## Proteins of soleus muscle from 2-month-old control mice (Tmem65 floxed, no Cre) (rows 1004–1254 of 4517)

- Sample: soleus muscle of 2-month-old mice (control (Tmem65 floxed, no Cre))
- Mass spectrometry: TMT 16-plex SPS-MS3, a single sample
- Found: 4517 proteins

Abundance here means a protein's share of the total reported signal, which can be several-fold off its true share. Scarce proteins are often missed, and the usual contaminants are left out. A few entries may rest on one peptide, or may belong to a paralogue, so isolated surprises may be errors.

| rank | symbol | description | abundance (ppm) |
| --- | --- | --- | --- |
| 1004 | Pgls | 6-phosphogluconolactonase | 160 |
| 1005 | Cyrib | CYFIP-related Rac1 interactor B | 160 |
| 1006 | Cisd3 | CDGSH iron-sulfur domain-containing protein 3, mitochondrial | 160 |
| 1007 | Eef1d | Elongation factor 1-delta | 160 |
| 1008 | Dhrs7c | Dehydrogenase/reductase SDR family member 7C | 160 |
| 1009 | Xdh | Xanthine dehydrogenase/oxidase | 160 |
| 1010 | Ccdc172 | Coiled-coil domain-containing protein 172 | 160 |
| 1011 | Preb | Guanine nucleotide-exchange factor SEC12 | 160 |
| 1012 | Hccs | Holocytochrome c-type synthase | 160 |
| 1013 | Rpl9 | Large ribosomal subunit protein uL6 | 160 |
| 1014 | Mecp2 | Methyl-CpG-binding protein 2 | 160 |
| 1015 | Ankib1 | Ankyrin repeat and IBR domain-containing protein 1 | 160 |
| 1016 | Shmt2 | Serine hydroxymethyltransferase, mitochondrial | 160 |
| 1017 | Psma5 | Proteasome subunit alpha type-5 | 160 |
| 1018 | Aoc3 | Amine oxidase [copper-containing] 3 | 160 |
| 1019 | Map1b | Microtubule-associated protein 1B | 150 |
| 1020 | Cul3 | Cullin-3 | 150 |
| 1021 | Usp15 | Ubiquitin carboxyl-terminal hydrolase 15 | 150 |
| 1022 | Hsph1 | Heat shock protein 105 kDa | 150 |
| 1023 | Capg | Macrophage-capping protein | 150 |
| 1024 | Cpne8 | Copine-8 | 150 |
| 1025 | Dsp | Desmoplakin | 150 |
| 1026 | Fbl | rRNA 2'-O-methyltransferase fibrillarin | 150 |
| 1027 | Mcpt4 | Mast cell protease 4 | 150 |
| 1028 | Rpl11 | Large ribosomal subunit protein uL5 | 150 |
| 1029 | Mcee | Methylmalonyl-CoA epimerase, mitochondrial | 150 |
| 1030 | Tnc | Tenascin | 150 |
| 1031 | Pygb | Glycogen phosphorylase, brain form | 150 |
| 1032 | Sarnp | SAP domain-containing ribonucleoprotein | 150 |
| 1033 | Cdk5rap2 | CDK5 regulatory subunit-associated protein 2 | 150 |
| 1034 | Psme2 | Proteasome activator complex subunit 2 | 150 |
| 1035 | L2hgdh | L-2-hydroxyglutarate dehydrogenase, mitochondrial | 150 |
| 1036 | Etf1 | Eukaryotic peptide chain release factor subunit 1 | 150 |
| 1037 | Usp47 | Ubiquitin carboxyl-terminal hydrolase 47 | 150 |
| 1038 | Ncaph | Condensin complex subunit 2 | 150 |
| 1039 | Mcat | Malonyl-CoA-acyl carrier protein transacylase, mitochondrial | 150 |
| 1040 | Rps25 | Small ribosomal subunit protein eS25 | 150 |
| 1041 | Farsb | Phenylalanine--tRNA ligase beta subunit | 150 |
| 1042 | Phf8 | Histone lysine demethylase PHF8 | 150 |
| 1043 | Serpinc1 | Antithrombin-III | 150 |
| 1044 | Eif2s2 | Eukaryotic translation initiation factor 2 subunit 2 | 150 |
| 1045 | Ap1b1 | AP-1 complex subunit beta-1 | 150 |
| 1046 | Abcf1 | ATP-binding cassette sub-family F member 1 | 150 |
| 1047 | Fis1 | Mitochondrial fission 1 protein | 150 |
| 1048 | Pm20d2 | Xaa-Arg dipeptidase | 150 |
| 1049 | Maob | Amine oxidase [flavin-containing] B | 150 |
| 1050 | Prpf8 | Pre-mRNA-processing-splicing factor 8 | 150 |
| 1051 | Sdr39u1 | Epimerase family protein SDR39U1 | 150 |
| 1052 | Lrrc47 | Leucine-rich repeat-containing protein 47 | 150 |
| 1053 | Lrpap1 | Alpha-2-macroglobulin receptor-associated protein | 150 |
| 1054 | Phykpl | 5-phosphohydroxy-L-lysine phospho-lyase | 150 |
| 1055 | Paics | Bifunctional phosphoribosylaminoimidazole carboxylase/phosphoribosylaminoimidazole succinocarboxamide synthetase | 150 |
| 1056 | Ighm | Immunoglobulin heavy constant mu | 150 |
| 1057 | Hyou1 | Hypoxia up-regulated protein 1 | 150 |
| 1058 | Lrrc59 | Leucine-rich repeat-containing protein 59 | 140 |
| 1059 | Snap23 | Synaptosomal-associated protein 23 | 140 |
| 1060 | Cbx3 | Chromobox protein homolog 3 | 140 |
| 1061 | Med13 | Mediator of RNA polymerase II transcription subunit 13 | 140 |
| 1062 | Homer2 | Homer protein homolog 2 | 140 |
| 1063 | Comp | Cartilage oligomeric matrix protein | 140 |
| 1064 | Srsf1 | Serine/arginine-rich splicing factor 1 | 140 |
| 1065 | Cbx1 | Chromobox protein homolog 1 | 140 |
| 1066 | Impdh2 | Inosine-5'-monophosphate dehydrogenase 2 | 140 |
| 1067 | Gng5 | Guanine nucleotide-binding protein G(I)/G(S)/G(O) subunit gamma-5 | 140 |
| 1068 | Mat2a | S-adenosylmethionine synthase isoform type-2 | 140 |
| 1069 | Anxa7 | Annexin A7 | 140 |
| 1070 | Gspt1 | Eukaryotic peptide chain release factor GTP-binding subunit ERF3A | 140 |
| 1071 | Hibadh | 3-hydroxyisobutyrate dehydrogenase, mitochondrial | 140 |
| 1072 | Anxa1 | Annexin A1 | 140 |
| 1073 | Vps35 | Vacuolar protein sorting-associated protein 35 | 140 |
| 1074 | Cnrip1 | CB1 cannabinoid receptor-interacting protein 1 | 140 |
| 1075 | Anpep | Aminopeptidase N | 140 |
| 1076 | Nes | Nestin | 140 |
| 1077 | Hk1 | Hexokinase-1 | 140 |
| 1078 | Abcd3 | ATP-binding cassette sub-family D member 3 | 140 |
| 1079 | Prkag1 | 5'-AMP-activated protein kinase subunit gamma-1 | 140 |
| 1080 | Iscu | Iron-sulfur cluster assembly enzyme ISCU | 140 |
| 1081 | Actn1 | Alpha-actinin-1 | 140 |
| 1082 | Mcur1 | Mitochondrial calcium uniporter regulator 1 | 140 |
| 1083 | Pcnt | Pericentrin | 140 |
| 1084 | Vps13c | Intermembrane lipid transfer protein VPS13C | 140 |
| 1085 | Hnrnpa0 | Heterogeneous nuclear ribonucleoprotein A0 | 140 |
| 1086 | Igf2r | Cation-independent mannose-6-phosphate receptor | 140 |
| 1087 | Coro1c | Coronin-1C | 140 |
| 1088 | Sgsm3 | Small G protein signaling modulator 3 | 140 |
| 1089 | Abhd11 | sn-1-specific diacylglycerol lipase ABHD11 | 140 |
| 1090 | Mrps31 | Small ribosomal subunit protein mS31 | 140 |
| 1091 | Rpl30 | Large ribosomal subunit protein eL30 | 140 |
| 1092 | Ap2m1 | AP-2 complex subunit mu | 140 |
| 1093 | Srpra | Signal recognition particle receptor subunit alpha | 140 |
| 1094 | Hacd1 | Very-long-chain (3R)-3-hydroxyacyl-CoA dehydratase 1 | 140 |
| 1095 | Ago2 | Protein argonaute-2 | 140 |
| 1096 | Eif4a2 | Eukaryotic initiation factor 4A-II | 140 |
| 1097 | Nucks1 | Nuclear ubiquitous casein and cyclin-dependent kinase substrate 1 | 140 |
| 1098 | Rock2 | Rho-associated protein kinase 2 | 140 |
| 1099 | Thrap3 | Thyroid hormone receptor-associated protein 3 | 140 |
| 1100 | Erh | Enhancer of rudimentary homolog | 140 |
| 1101 | Fubp1 | Far upstream element-binding protein 1 | 140 |
| 1102 | Nmt1 | Glycylpeptide N-tetradecanoyltransferase 1 | 140 |
| 1103 | Tsfm | Elongation factor Ts, mitochondrial | 140 |
| 1104 | Micos10 | MICOS complex subunit Mic10 | 140 |
| 1105 | Lims1 | LIM and senescent cell antigen-like-containing domain protein 1 | 140 |
| 1106 | Ak2 | Adenylate kinase 2, mitochondrial | 140 |
| 1107 | Spr | Sepiapterin reductase | 140 |
| 1108 | Sae1 | SUMO-activating enzyme subunit 1 | 140 |
| 1109 | Afdn | Afadin | 140 |
| 1110 | Ppp5c | Serine/threonine-protein phosphatase 5 | 140 |
| 1111 | Eif4a1 | Eukaryotic initiation factor 4A-I | 140 |
| 1112 | Atad1 | Outer mitochondrial transmembrane helix translocase | 140 |
| 1113 | Gsn | Gelsolin | 140 |
| 1114 | Q8VE95 | UPF0598 protein C8orf82 homolog | 130 |
| 1115 | Cfb | Complement factor B | 130 |
| 1116 | Tmem38b | Trimeric intracellular cation channel type B | 130 |
| 1117 | Psma2 | Proteasome subunit alpha type-2 | 130 |
| 1118 | Hars1 | Histidine--tRNA ligase, cytoplasmic | 130 |
| 1119 | Spag9 | C-Jun-amino-terminal kinase-interacting protein 4 | 130 |
| 1120 | Suox | Sulfite oxidase, mitochondrial | 130 |
| 1121 | Eif3h | Eukaryotic translation initiation factor 3 subunit H | 130 |
| 1122 | Acyp1 | Acylphosphatase-1 | 130 |
| 1123 | Rpl18 | Large ribosomal subunit protein eL18 | 130 |
| 1124 | Bcam | Basal cell adhesion molecule | 130 |
| 1125 | Timm13 | Mitochondrial import inner membrane translocase subunit Tim13 | 130 |
| 1126 | G0s2 | G0/G1 switch protein 2 | 130 |
| 1127 | Pdap1 | 28 kDa heat- and acid-stable phosphoprotein | 130 |
| 1128 | Mars1 | Methionine--tRNA ligase, cytoplasmic | 130 |
| 1129 | Trip10 | Cdc42-interacting protein 4 | 130 |
| 1130 | P4ha1 | Prolyl 4-hydroxylase subunit alpha-1 | 130 |
| 1131 | Ptpa | Serine/threonine-protein phosphatase 2A activator | 130 |
| 1132 | Kyat3 | Kynurenine--oxoglutarate transaminase 3 | 130 |
| 1133 | Ghitm | Growth hormone-inducible transmembrane protein | 130 |
| 1134 | Psmd9 | 26S proteasome non-ATPase regulatory subunit 9 | 130 |
| 1135 | Carnmt1 | Carnosine N-methyltransferase | 130 |
| 1136 | Tmprss13 | Transmembrane protease serine 13 | 130 |
| 1137 | Ube2k | Ubiquitin-conjugating enzyme E2 K | 130 |
| 1138 | Tardbp | TAR DNA-binding protein 43 | 130 |
| 1139 | Cfap210 | Cilia- and flagella- associated protein 210 | 130 |
| 1140 | Uba3 | NEDD8-activating enzyme E1 catalytic subunit | 130 |
| 1141 | Msra | Mitochondrial peptide methionine sulfoxide reductase | 130 |
| 1142 | Txndc17 | Thioredoxin domain-containing protein 17 | 130 |
| 1143 | Elavl1 | ELAV-like protein 1 | 130 |
| 1144 | Bckdk | Branched-chain alpha-ketoacid dehydrogenase kinase | 130 |
| 1145 | Tor1aip1 | Torsin-1A-interacting protein 1 | 130 |
| 1146 | Endog | Endonuclease G, mitochondrial | 130 |
| 1147 | Ankrd55 | Ankyrin repeat domain-containing protein 55 | 130 |
| 1148 | Chordc1 | Cysteine and histidine-rich domain-containing protein 1 | 130 |
| 1149 | Fdps | Farnesyl pyrophosphate synthase | 130 |
| 1150 | Mapre1 | Microtubule-associated protein RP/EB family member 1 | 130 |
| 1151 | Hspb2 | Heat shock protein beta-2 | 130 |
| 1152 | Cops4 | COP9 signalosome complex subunit 4 | 130 |
| 1153 | Usp26 | Ubiquitin carboxyl-terminal hydrolase 26 | 130 |
| 1154 | Acad10 | Acyl-CoA dehydrogenase family member 10 | 130 |
| 1155 | Stbd1 | Starch-binding domain-containing protein 1 | 130 |
| 1156 | Tpr | Nucleoprotein TPR | 130 |
| 1157 | Tacc2 | Transforming acidic coiled-coil-containing protein 2 | 130 |
| 1158 | Ptcd3 | Small ribosomal subunit protein mS39 | 130 |
| 1159 | Atg14 | Beclin 1-associated autophagy-related key regulator | 130 |
| 1160 | Huwe1 | E3 ubiquitin-protein ligase HUWE1 | 130 |
| 1161 | Tmem43 | Transmembrane protein 43 | 130 |
| 1162 | Ascc1 | Activating signal cointegrator 1 complex subunit 1 | 130 |
| 1163 | Mylk | Myosin light chain kinase, smooth muscle | 130 |
| 1164 | Sypl1 | Synaptophysin-like protein 1 | 120 |
| 1165 | Mecr | Enoyl-[acyl-carrier-protein] reductase, mitochondrial | 120 |
| 1166 | Rnf123 | E3 ubiquitin-protein ligase RNF123 | 120 |
| 1167 | Apmap | Adipocyte plasma membrane-associated protein | 120 |
| 1168 | Rps14 | Small ribosomal subunit protein uS11 | 120 |
| 1169 | Cobl | Protein cordon-bleu | 120 |
| 1170 | Rpl38 | Large ribosomal subunit protein eL38 | 120 |
| 1171 | Rpl22 | Large ribosomal subunit protein eL22 | 120 |
| 1172 | S100a13 | Protein S100-A13 | 120 |
| 1173 | Chmp4b | Charged multivesicular body protein 4b | 120 |
| 1174 | Map2k1 | Dual specificity mitogen-activated protein kinase kinase 1 | 120 |
| 1175 | Ipo7 | Importin-7 | 120 |
| 1176 | Mapk1 | Mitogen-activated protein kinase 1 | 120 |
| 1177 | Rad23a | UV excision repair protein RAD23 homolog A | 120 |
| 1178 | Gstz1 | Maleylacetoacetate isomerase | 120 |
| 1179 | Naa50 | N-alpha-acetyltransferase 50 | 120 |
| 1180 | Anxa3 | Annexin A3 | 120 |
| 1181 | Myh6 | Myosin-6 | 120 |
| 1182 | Sncg | Gamma-synuclein | 120 |
| 1183 | Rabggta | Geranylgeranyl transferase type-2 subunit alpha | 120 |
| 1184 | Get3 | ATPase GET3 | 120 |
| 1185 | Dpt | Dermatopontin | 120 |
| 1186 | Pgm3 | Phosphoacetylglucosamine mutase | 120 |
| 1187 | Eif4e | Eukaryotic translation initiation factor 4E | 120 |
| 1188 | Rps17 | Small ribosomal subunit protein eS17 | 120 |
| 1189 | Napg | Gamma-soluble NSF attachment protein | 120 |
| 1190 | Gsr | Glutathione reductase, mitochondrial | 120 |
| 1191 | Sgca | Alpha-sarcoglycan | 120 |
| 1192 | Ilf3 | Interleukin enhancer-binding factor 3 | 120 |
| 1193 | Serpinb11 | Serpin B11 | 120 |
| 1194 | Gnb1l | Guanine nucleotide-binding protein subunit beta-like protein 1 | 120 |
| 1195 | Bckdhb | 2-oxoisovalerate dehydrogenase subunit beta, mitochondrial | 120 |
| 1196 | Ubap2l | Ubiquitin-associated protein 2-like | 120 |
| 1197 | Gcn1 | Stalled ribosome sensor GCN1 | 120 |
| 1198 | Dffa | DNA fragmentation factor subunit alpha | 120 |
| 1199 | Myoz3 | Myozenin-3 | 120 |
| 1200 | Camk2g | Calcium/calmodulin-dependent protein kinase type II subunit gamma | 120 |
| 1201 | Prxl2b | Prostamide/prostaglandin F synthase | 120 |
| 1202 | Pnpt1 | Polyribonucleotide nucleotidyltransferase 1, mitochondrial | 120 |
| 1203 | Denr | Density-regulated protein | 120 |
| 1204 | Bpnt1 | 3'(2'),5'-bisphosphate nucleotidase 1 | 120 |
| 1205 | Rps5 | Small ribosomal subunit protein uS7 | 120 |
| 1206 | Sun2 | SUN domain-containing protein 2 | 120 |
| 1207 | Purb | Transcriptional regulator protein Pur-beta | 120 |
| 1208 | Rad23b | UV excision repair protein RAD23 homolog B | 120 |
| 1209 | Jup | Junction plakoglobin | 120 |
| 1210 | Fsd2 | Fibronectin type III and SPRY domain-containing protein 2 | 120 |
| 1211 | Prkg1 | cGMP-dependent protein kinase 1 | 120 |
| 1212 | Pfdn1 | Prefoldin subunit 1 | 120 |
| 1213 | Entpd1 | Ectonucleoside triphosphate diphosphohydrolase 1 | 120 |
| 1214 | Naf1 | H/ACA ribonucleoprotein complex non-core subunit NAF1 | 120 |
| 1215 | Atox1 | Copper transport protein ATOX1 | 120 |
| 1216 | Crkl | Crk-like protein | 120 |
| 1217 | Copb1 | Coatomer subunit beta | 120 |
| 1218 | Chd2 | Chromodomain-helicase-DNA-binding protein 2 | 120 |
| 1219 | Plin3 | Perilipin-3 | 120 |
| 1220 | Pwwp3b | PWWP domain-containing DNA repair factor 3B | 120 |
| 1221 | Fndc3a | Fibronectin type-III domain-containing protein 3A | 120 |
| 1222 | Fsip2 | Fibrous sheath-interacting protein 2 | 120 |
| 1223 | Arpc4 | Actin-related protein 2/3 complex subunit 4 | 110 |
| 1224 | Dusp29 | Dual specificity phosphatase 29 | 110 |
| 1225 | Por | NADPH--cytochrome P450 reductase | 110 |
| 1226 | Wdsub1 | WD repeat, SAM and U-box domain-containing protein 1 | 110 |
| 1227 | Oxsr1 | Serine/threonine-protein kinase OSR1 | 110 |
| 1228 | Eif4a3 | Eukaryotic initiation factor 4A-III | 110 |
| 1229 | Aco1 | Cytoplasmic aconitate hydratase | 110 |
| 1230 | Ddx19a | ATP-dependent RNA helicase DDX19A | 110 |
| 1231 | Perm1 | PGC-1 and ERR-induced regulator in muscle protein 1 | 110 |
| 1232 | Aldh7a1 | Alpha-aminoadipic semialdehyde dehydrogenase | 110 |
| 1233 | Scn4a | Sodium channel protein type 4 subunit alpha | 110 |
| 1234 | Tmem65 | Transmembrane protein 65 | 110 |
| 1235 | Cav3 | Caveolin-3 | 110 |
| 1236 | Mustn1 | Musculoskeletal embryonic nuclear protein 1 | 110 |
| 1237 | Edf1 | Endothelial differentiation-related factor 1 | 110 |
| 1238 | Ddah1 | N(G),N(G)-dimethylarginine dimethylaminohydrolase 1 | 110 |
| 1239 | Tjp1 | Tight junction protein 1 | 110 |
| 1240 | Ybx1 | Y-box-binding protein 1 | 110 |
| 1241 | Itga6 | Integrin alpha-6 | 110 |
| 1242 | Col15a1 | Collagen alpha-1(XV) chain | 110 |
| 1243 | Filip1 | Filamin-A-interacting protein 1 | 110 |
| 1244 | Rab35 | Ras-related protein Rab-35 | 110 |
| 1245 | Srp54 | Signal recognition particle subunit SRP54 | 110 |
| 1246 | Tubb4b | Tubulin beta-4B chain | 110 |
| 1247 | Otub1 | Ubiquitin thioesterase OTUB1 | 110 |
| 1248 | Gsta4 | Glutathione S-transferase A4 | 110 |
| 1249 | Smtnl2 | Smoothelin-like protein 2 | 110 |
| 1250 | Recql5 | ATP-dependent DNA helicase Q5 | 110 |
| 1251 | Gpx3 | Glutathione peroxidase 3 | 110 |
| 1252 | Usp48 | Ubiquitin carboxyl-terminal hydrolase 48 | 110 |
| 1253 | Cyb5a | Cytochrome b5 | 110 |
| 1254 | H2ax | Histone H2AX | 110 |